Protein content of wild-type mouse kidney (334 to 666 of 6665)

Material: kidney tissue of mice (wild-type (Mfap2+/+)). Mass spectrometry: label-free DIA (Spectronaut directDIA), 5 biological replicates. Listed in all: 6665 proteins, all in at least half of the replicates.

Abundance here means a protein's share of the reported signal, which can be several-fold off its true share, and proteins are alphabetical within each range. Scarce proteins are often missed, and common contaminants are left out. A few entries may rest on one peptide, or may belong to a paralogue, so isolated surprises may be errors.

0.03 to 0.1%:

| gene | protein name |
| --- | --- |
| Aadat | Kynurenine/alpha-aminoadipate aminotransferase, mitochondrial |
| Aass | Alpha-aminoadipic semialdehyde synthase, mitochondrial |
| Abca7 | ATP-binding cassette sub-family A member 7 |
| Abcd3 | ATP-binding cassette sub-family D member 3 |
| Abcg2 | Broad substrate specificity ATP-binding cassette transporter ABCG2 |
| Abhd14b | Putative protein-lysine deacylase ABHD14B |
| Acad8 | Isobutyryl-CoA dehydrogenase, mitochondrial |
| Acad9 | Complex I assembly factor ACAD9, mitochondrial |
| Acly | ATP-citrate synthase |
| Acot12 | Acetyl-coenzyme A thioesterase |
| Acot4 | Peroxisomal succinyl-coenzyme A thioesterase |
| Acot8 | Acyl-coenzyme A thioesterase 8 |
| Acox2 | Peroxisomal acyl-coenzyme A oxidase 2 |
| Acox3 | Peroxisomal acyl-coenzyme A oxidase 3 |
| Acsl1 | Long-chain-fatty-acid--CoA ligase 1 |
| Acss1 | Acetyl-coenzyme A synthetase 2-like, mitochondrial |
| Actn4 | Alpha-actinin-4 |
| Actr3 | Actin-related protein 3 |
| Add3 | Gamma-adducin |
| Adh5 | Alcohol dehydrogenase class-3 |
| Agxt2 | Alanine--glyoxylate aminotransferase 2, mitochondrial |
| Ahcyl2 | Putative adenosylhomocysteinase 3 |
| Aifm1 | Apoptosis-inducing factor 1, mitochondrial |
| Ak3 | GTP:AMP phosphotransferase AK3, mitochondrial |
| Akr1c18 | Aldo-keto reductase family 1 member C18 |
| Alad | Delta-aminolevulinic acid dehydratase |
| Aldh7a1 | Alpha-aminoadipic semialdehyde dehydrogenase |
| Anxa2 | Annexin A2 |
| Anxa3 | Annexin A3 |
| Anxa4 | Annexin A4 |
| Anxa6 | Annexin A6 |
| Anxa7 | Annexin A7 |
| Apoa4 | Apolipoprotein A-IV |
| Apoo | MICOS complex subunit Mic26 |
| Arf5 | ADP-ribosylation factor 5 |
| Arpc4 | Actin-related protein 2/3 complex subunit 4 |
| Atox1 | Copper transport protein ATOX1 |
| Atp2a2 | Sarcoplasmic/endoplasmic reticulum calcium ATPase 2 |
| Atp2a3 | Sarcoplasmic/endoplasmic reticulum calcium ATPase 3 |
| Atp5if1 | ATPase inhibitor, mitochondrial |
| Atp5mk | ATP synthase F(0) complex subunit k, mitochondrial |
| Atp5pb | ATP synthase peripheral stalk subunit b, mitochondrial |
| Atp5po | ATP synthase peripheral stalk subunit OSCP, mitochondrial |
| Atp6v1d | V-type proton ATPase subunit D |
| Atp6v1e1 | V-type proton ATPase subunit E 1 |
| Atp6v1g1 | V-type proton ATPase subunit G 1 |
| Atp6v1h | V-type proton ATPase subunit H |
| Bcat2 | Branched-chain-amino-acid aminotransferase, mitochondrial |
| Bdh2 | Dehydrogenase/reductase SDR family member 6 |
| Blvra | Biliverdin reductase A |
| Bnip1 | Vesicle transport protein SEC20 |
| Bpnt1 | 3'(2'),5'-bisphosphate nucleotidase 1 |
| Bsg | Basigin |
| Bsnd | Barttin |
| C3 | Complement C3 |
| Ca3 | Carbonic anhydrase 3 |
| Capza2 | F-actin-capping protein subunit alpha-2 |
| Capzb | F-actin-capping protein subunit beta |
| Cbr1 | Carbonyl reductase [NADPH] 1 |
| Cct6a | T-complex protein 1 subunit zeta |
| Ces1d | Carboxylesterase 1D |
| Chchd3 | MICOS complex subunit Mic19 |
| Chil3 | Chitinase-like protein 3 |
| Ckmt1 | Creatine kinase U-type, mitochondrial |
| Clic1 | Chloride intracellular channel protein 1 |
| Clic4 | Chloride intracellular channel protein 4 |
| Clu | Clusterin |
| Clybl | Citramalyl-CoA lyase, mitochondrial |
| Cmc1 | COX assembly mitochondrial protein homolog |
| Cmpk1 | UMP-CMP kinase |
| Coasy | Bifunctional coenzyme A synthase |
| Cox4i1 | Cytochrome c oxidase subunit 4 isoform 1, mitochondrial |
| Cox6b1 | Cytochrome c oxidase subunit 6B1 |
| Cp | Ceruloplasmin |
| Cpt1a | Carnitine O-palmitoyltransferase 1, liver isoform |
| Csad | Cysteine sulfinic acid decarboxylase |
| Csrp1 | Cysteine and glycine-rich protein 1 |
| Cth | Cystathionine gamma-lyase |
| Ctnnd1 | Catenin delta-1 |
| Ctsb | Cathepsin B |
| Cyb5b | Cytochrome b5 type B |
| Cyp2a5 | Cytochrome P450 2A5 |
| Dab2 | Disabled homolog 2 |
| Dad1 | Dolichyl-diphosphooligosaccharide--protein glycosyltransferase subunit DAD1 |
| Dcxr | L-xylulose reductase |
| Ddost | Dolichyl-diphosphooligosaccharide--protein glycosyltransferase 48 kDa subunit |
| Dglucy | D-glutamate cyclase, mitochondrial |
| Dhrs1 | Dehydrogenase/reductase SDR family member 1 |
| Dnaja3 | DnaJ homolog subfamily A member 3, mitochondrial |
| Dpysl2 | Dihydropyrimidinase-related protein 2 |
| Dync1h1 | Cytoplasmic dynein 1 heavy chain 1 |
| Eci2 | Enoyl-CoA delta isomerase 2 |
| Eef1d | Elongation factor 1-delta |
| Eef1g | Elongation factor 1-gamma |
| Eftud2 | 116 kDa U5 small nuclear ribonucleoprotein component |
| Ehd4 | EH domain-containing protein 4 |
| Eif2s1 | Eukaryotic translation initiation factor 2 subunit 1 |
| Eif6 | Eukaryotic translation initiation factor 6 |
| Elapor1 | Endosome/lysosome-associated apoptosis and autophagy regulator 1 |
| Elob | Elongin-B |
| Enpep | Glutamyl aminopeptidase |
| Entpd5 | Ectonucleoside triphosphate diphosphohydrolase 5 |
| Epb41 | Protein 4.1 |
| Erlin2 | Erlin-2 |
| Ewsr1 | RNA-binding protein EWS |
| Fabp3 | Fatty acid-binding protein, heart |
| Fahd1 | Oxaloacetate tautomerase FAHD1, mitochondrial |
| Fahd2a | Oxaloacetate tautomerase Fahd2a, mitochondrial |
| Fgg | Fibrinogen gamma chain |
| Fkbp4 | Peptidyl-prolyl cis-trans isomerase FKBP4 |
| Flnb | Filamin-B |
| Ganab | Neutral alpha-glucosidase AB |
| Gatm | Glycine amidinotransferase, mitochondrial |
| Gclc | Glutamate--cysteine ligase catalytic subunit |
| Gdi2 | Rab GDP dissociation inhibitor beta |
| Glod4 | Glyoxalase domain-containing protein 4 |
| Gnb2 | Guanine nucleotide-binding protein G(I)/G(S)/G(T) subunit beta-2 |
| Gng12 | Guanine nucleotide-binding protein G(I)/G(S)/G(O) subunit gamma-12 |
| Gpi | Glucose-6-phosphate isomerase |
| Gpx3 | Glutathione peroxidase 3 |
| Gsr | Glutathione reductase, mitochondrial |
| Gsta4 | Glutathione S-transferase A4 |
| Gstk1 | Glutathione S-transferase kappa 1 |
| Gstm2 | Glutathione S-transferase Mu 2 |
| Gstm5 | Glutathione S-transferase Mu 5 |
| Gsto1 | Glutathione S-transferase omega-1 |
| Gstp1 | Glutathione S-transferase P 1 |
| Gstt3 | Glutathione S-transferase theta-3 |
| H1-0 | Histone H1.0 |
| H1-5 | Histone H1.5 |
| H6pd | GDH/6PGL endoplasmic bifunctional protein |
| Haao | 3-hydroxyanthranilate 3,4-dioxygenase |
| Hint2 | Adenosine 5'-monophosphoramidase HINT2 |
| Hk1 | Hexokinase-1 |
| Hmgcl | Hydroxymethylglutaryl-CoA lyase, mitochondrial |
| Hmox1 | Heme oxygenase 1 |
| Hnrnpa3 | Heterogeneous nuclear ribonucleoprotein A3 |
| Hnrnpab | Heterogeneous nuclear ribonucleoprotein A/B |
| Hnrnpd | Heterogeneous nuclear ribonucleoprotein D0 |
| Hnrnph1 | Heterogeneous nuclear ribonucleoprotein H |
| Hnrnpm | Heterogeneous nuclear ribonucleoprotein M |
| Hnrnpu | Heterogeneous nuclear ribonucleoprotein U |
| Hsd17b10 | 3-hydroxyacyl-CoA dehydrogenase type-2 |
| Hsd17b8 | (3R)-3-hydroxyacyl-CoA dehydrogenase |
| Hsp90aa1 | Heat shock protein HSP 90-alpha |
| Hykk | Hydroxylysine kinase |
| Iah1 | Isoamyl acetate-hydrolyzing esterase 1 homolog |
| Idh3g | Isocitrate dehydrogenase [NAD] subunit gamma 1, mitochondrial |
| Itih4 | Inter alpha-trypsin inhibitor, heavy chain 4 |
| Itpa | Inosine triphosphate pyrophosphatase |
| Khk | Ketohexokinase |
| Klk1 | Kallikrein-1 |
| Krt18 | Keratin, type I cytoskeletal 18 |
| Krt7 | Keratin, type II cytoskeletal 7 |
| Krt8 | Keratin, type II cytoskeletal 8 |
| Lcp1 | Plastin-2 |
| Lmna | Prelamin-A/C |
| Lonp1 | Lon protease homolog, mitochondrial |
| Lrpprc | Leucine-rich PPR motif-containing protein, mitochondrial |
| Lta4h | Leukotriene A-4 hydrolase |
| Lypla1 | Acyl-protein thioesterase 1 |
| Mal2 | Protein MAL2 |
| Mccc1 | Methylcrotonoyl-CoA carboxylase subunit alpha, mitochondrial |
| Mccc2 | Methylcrotonoyl-CoA carboxylase beta chain, mitochondrial |
| Mecr | Enoyl-[acyl-carrier-protein] reductase, mitochondrial |
| Mettl26 | Methyltransferase-like 26 |
| Mgst3 | Glutathione S-transferase 3, mitochondrial |
| Mmut | Methylmalonyl-CoA mutase, mitochondrial |
| Mrpl12 | Large ribosomal subunit protein bL12m |
| Mt-Cyb | Cytochrome b |
| mt-Nd3 | NADH-ubiquinone oxidoreductase chain 3 |
| Mtarc2 | Mitochondrial amidoxime reducing component 2 |
| Mtch2 | Mitochondrial carrier homolog 2 |
| Mtdh | Protein LYRIC |
| Mtx1 | Metaxin-1 |
| Mup1 | Major urinary protein 1 |
| Myh10 | Myosin-10 |
| Myh9 | Myosin-9 |
| Myl6 | Myosin light polypeptide 6 |
| Myo6 | Unconventional myosin-VI |
| Naca | Nascent polypeptide-associated complex subunit alpha, muscle-specific form |
| Naxe | NAD(P)H-hydrate epimerase |
| Nccrp1 | F-box only protein 50 |
| Ncl | Nucleolin |
| Ndufa10 | NADH dehydrogenase [ubiquinone] 1 alpha subcomplex subunit 10, mitochondrial |
| Ndufa5 | NADH dehydrogenase [ubiquinone] 1 alpha subcomplex subunit 5 |
| Ndufa7 | NADH dehydrogenase [ubiquinone] 1 alpha subcomplex subunit 7 |
| Ndufab1 | Acyl carrier protein, mitochondrial |
| Ndufb10 | NADH dehydrogenase [ubiquinone] 1 beta subcomplex subunit 10 |
| Ndufb3 | NADH dehydrogenase [ubiquinone] 1 beta subcomplex subunit 3 |
| Ndufb4 | NADH dehydrogenase [ubiquinone] 1 beta subcomplex subunit 4 |
| Ndufb5 | NADH dehydrogenase [ubiquinone] 1 beta subcomplex subunit 5, mitochondrial |
| Ndufb6 | NADH dehydrogenase [ubiquinone] 1 beta subcomplex subunit 6 |
| Ndufb8 | NADH dehydrogenase [ubiquinone] 1 beta subcomplex subunit 8, mitochondrial |
| Ndufs2 | NADH dehydrogenase [ubiquinone] iron-sulfur protein 2, mitochondrial |
| Nipsnap2 | Protein NipSnap homolog 2 |
| Nktr | NK-tumor recognition protein |
| Nomo1 | BOS complex subunit NOMO1 |
| Npm1 | Nucleophosmin |
| Nsfl1c | NSFL1 cofactor p47 |
| Oat | Ornithine aminotransferase, mitochondrial |
| Ogdh | 2-oxoglutarate dehydrogenase complex component E1 |
| Oplah | 5-oxoprolinase |
| Papss2 | Bifunctional 3'-phosphoadenosine 5'-phosphosulfate synthase 2 |
| Pbld1 | Phenazine biosynthesis-like domain-containing protein 1 |
| Pbld2 | Phenazine biosynthesis-like domain-containing protein 2 |
| Pcbp1 | Poly(rC)-binding protein 1 |
| Pdhb | Pyruvate dehydrogenase E1 component subunit beta, mitochondrial |
| Pdia6 | Protein disulfide-isomerase A6 |
| Pdxk | Pyridoxal kinase |
| Pgam2 | Phosphoglycerate mutase 2 |
| Pgls | 6-phosphogluconolactonase |
| Pgm1 | Phosphoglucomutase-1 |
| Plin2 | Perilipin-2 |
| Por | NADPH--cytochrome P450 reductase |
| Ppa2 | Inorganic pyrophosphatase 2, mitochondrial |
| Prdx2 | Peroxiredoxin-2 |
| Prkcsh | Glucosidase 2 subunit beta |
| Prxl2a | Peroxiredoxin-like 2A |
| Psma4 | Proteasome subunit alpha type-4 |
| Psma5 | Proteasome subunit alpha type-5 |
| Psmb1 | Proteasome subunit beta type-1 |
| Psmc1 | 26S proteasome regulatory subunit 4 |
| Psmc2 | 26S proteasome regulatory subunit 7 |
| Psmc3 | 26S proteasome regulatory subunit 6A |
| Psmc4 | 26S proteasome regulatory subunit 6B |
| Psmc5 | 26S proteasome regulatory subunit 8 |
| Psmd2 | 26S proteasome non-ATPase regulatory subunit 2 |
| Rab2a | Ras-related protein Rab-2A |
| Rab5a | Ras-related protein Rab-5A |
| Rab5c | Ras-related protein Rab-5C |
| Rac1 | Ras-related C3 botulinum toxin substrate 1 |
| Rack1 | Small ribosomal subunit protein RACK1 |
| Rdx | Radixin |
| Rnh1 | Ribonuclease inhibitor |
| Rnpep | Aminopeptidase B |
| Rpl13 | Large ribosomal subunit protein eL13 |
| Rpl14 | Large ribosomal subunit protein eL14 |
| Rpl21 | Large ribosomal subunit protein eL21 |
| Rpl23 | Large ribosomal subunit protein uL14 |
| Rpl27a | Large ribosomal subunit protein uL15 |
| Rpl28 | Large ribosomal subunit protein eL28 |
| Rpl31 | Large ribosomal subunit protein eL31 |
| Rpl35 | Large ribosomal subunit protein uL29 |
| Rpl7 | Large ribosomal subunit protein uL30 |
| Rpl7a | Large ribosomal subunit protein eL8 |
| Rpl8 | Large ribosomal subunit protein uL2 |
| Rpl9 | Large ribosomal subunit protein uL6 |
| Rplp0 | Large ribosomal subunit protein uL10 |
| Rps13 | Small ribosomal subunit protein uS15 |
| Rps28 | Small ribosomal subunit protein eS28 |
| Rps4x | Small ribosomal subunit protein eS4 |
| Rps6 | Small ribosomal subunit protein eS6 |
| Rps7 | Small ribosomal subunit protein eS7 |
| Rtn3 | Reticulon-3 |
| Scrn2 | Secernin-2 |
| Sec61g | Protein transport protein Sec61 subunit gamma |
| Serbp1 | SERPINE1 mRNA-binding protein 1 |
| Serpina1e | Alpha-1-antitrypsin 1-5 |
| Sfpq | Splicing factor, proline- and glutamine-rich |
| Sfxn1 | Sideroflexin-1 |
| Slc22a12 | Solute carrier family 22 member 12 |
| Slc22a6 | Solute carrier family 22 member 6 |
| Slc25a10 | Mitochondrial dicarboxylate carrier |
| Slc25a21 | Mitochondrial 2-oxodicarboxylate carrier |
| Slc3a1 | Amino acid transporter heavy chain SLC3A1 |
| Slc3a2 | Amino acid transporter heavy chain SLC3A2 |
| Slc4a1 | Band 3 anion transport protein |
| Slc4a4 | Electrogenic sodium bicarbonate cotransporter 1 |
| Smpd2 | Sphingomyelin phosphodiesterase 2 |
| Snrpg | Small nuclear ribonucleoprotein G |
| Snx3 | Sorting nexin-3 |
| Spp1 | Osteopontin |
| Spr | Sepiapterin reductase |
| Sptbn1 | Spectrin beta chain, non-erythrocytic 1 |
| St13 | Hsc70-interacting protein |
| Suox | Sulfite oxidase, mitochondrial |
| Susd2 | Sushi domain-containing protein 2 |
| Tagln3 | Transgelin-3 |
| Taldo1 | Transaldolase |
| Tgm2 | Protein-glutamine gamma-glutamyltransferase 2 |
| Tln1 | Talin-1 |
| Tmpo | Lamina-associated polypeptide 2, isoforms alpha/zeta |
| Tpd52l2 | Tumor protein D54 |
| Trap1 | Heat shock protein 75 kDa, mitochondrial |
| Tubb2a | Tubulin beta-2A chain |
| Tubb3 | Tubulin beta-3 chain |
| Txnl1 | Thioredoxin-like protein 1 |
| Uba1 | Ubiquitin-like modifier-activating enzyme 1 |
| Ube2d3/Ube2d2/Ube2d2b | Ubiquitin-conjugating enzyme E2 D3 |
| Ube2k | Ubiquitin-conjugating enzyme E2 K |
| Ube2l3 | Ubiquitin-conjugating enzyme E2 L3 |
| Ube2n | Ubiquitin-conjugating enzyme E2 N |
| Ugdh | UDP-glucose 6-dehydrogenase |
| Ugp2 | UTP--glucose-1-phosphate uridylyltransferase |
| Ugt3a2 | UDP-glucuronosyltransferase 3A2 |
| Usp5 | Ubiquitin carboxyl-terminal hydrolase 5 |
| Vapb | Vesicle-associated membrane protein-associated protein B |
| Vat1 | Synaptic vesicle membrane protein VAT-1 homolog |
| Vps26a | Vacuolar protein sorting-associated protein 26A |
| Vps35 | Vacuolar protein sorting-associated protein 35 |
| Xylb | Xylulose kinase |
| Ybx1 | Y-box-binding protein 1 |
| Ywhab | 14-3-3 protein beta/alpha |
| Ywhah | 14-3-3 protein eta |

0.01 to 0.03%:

| symbol | protein name |
| --- | --- |
| Actr2 | Actin-related protein 2 |
| Anxa11 | Annexin A11 |
| Atp6v0a4 | V-type proton ATPase 116 kDa subunit a 4 |
| Cct7 | T-complex protein 1 subunit eta |
| Ddx5 | Probable ATP-dependent RNA helicase DDX5 |
| Dmgdh | Dimethylglycine dehydrogenase, mitochondrial |
| Ehd1 | EH domain-containing protein 1 |
| Gnai3 | Guanine nucleotide-binding protein G(i) subunit alpha-3 |
| Gsta3 | Glutathione S-transferase A3 |
| Hao2 | 2-Hydroxyacid oxidase 2 |
| Hdlbp | Vigilin |
| Isoc2a | Isochorismatase domain-containing protein 2A |
| L2hgdh | L-2-hydroxyglutarate dehydrogenase, mitochondrial |
| Myo1c | Unconventional myosin-Ic |
| Ndufa12 | NADH dehydrogenase [ubiquinone] 1 alpha subcomplex subunit 12 |
| Ppib | Peptidyl-prolyl cis-trans isomerase B |
| Ppp2r1a | Serine/threonine-protein phosphatase 2A 65 kDa regulatory subunit A alpha isoform |
| Rab1b | Ras-related protein Rab-1B |
| Ran | GTP-binding nuclear protein Ran |
| Rpl13a | Large ribosomal subunit protein uL13 |
| Rpl18a | Large ribosomal subunit protein eL20 |
| Serpina1a/Serpina1c | Alpha-1-antitrypsin 1-1 |
| Slc25a12 | Electrogenic aspartate/glutamate antiporter SLC25A12, mitochondrial |
| Tubb5 | Tubulin beta-5 chain |
| Txnrd1 | Thioredoxin reductase 1, cytoplasmic |
| Vapa | Vesicle-associated membrane protein-associated protein A |
| Vwa8 | von Willebrand factor A domain-containing protein 8 |
| Xpnpep1 | Xaa-Pro aminopeptidase 1 |